== mdxE, Maltodextrin-binding protein MdxE, Bacillus subtilis ==

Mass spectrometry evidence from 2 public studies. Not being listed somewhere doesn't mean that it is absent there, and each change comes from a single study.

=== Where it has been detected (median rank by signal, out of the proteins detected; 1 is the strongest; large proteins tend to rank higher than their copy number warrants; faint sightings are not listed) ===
spores [#770 of 1300 (1 study)]

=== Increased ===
20 h vs 8 h of biofilm growth — pellicle biofilm of Bacillus subtilis NCIB 3610 — 2.3x (n=3)
32 h vs 8 h of biofilm growth — pellicle biofilm of Bacillus subtilis NCIB 3610 — 3x (n=3)